**CHI3 – Acidic 26 kDa endochitinase, Solanum lycopersicum**

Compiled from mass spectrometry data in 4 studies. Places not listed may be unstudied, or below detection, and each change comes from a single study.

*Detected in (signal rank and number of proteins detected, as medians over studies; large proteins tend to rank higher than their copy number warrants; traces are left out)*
xylem sap (Solanum lycopersicum with Fusarium oxysporum) | no. 74 of 360 (1 study)
xylem sap | no. 98 of 340 (1 study)

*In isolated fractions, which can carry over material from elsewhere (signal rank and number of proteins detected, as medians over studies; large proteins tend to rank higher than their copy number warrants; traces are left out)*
leaf, apoplast | no. 2 of 520 (1 study)
phloem exudate | no. 32 of 1900 (1 study)

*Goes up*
xylem sap of susceptible C32 tomato plants; Fusarium oxysporum f.sp. lycopersici vs mock: 8.7-fold (n=4)
xylem sap of hydroponically grown tomato plants; 300 µM MnCl2 vs 4.6 µM MnCl2 (8 days): 81-fold (n=6)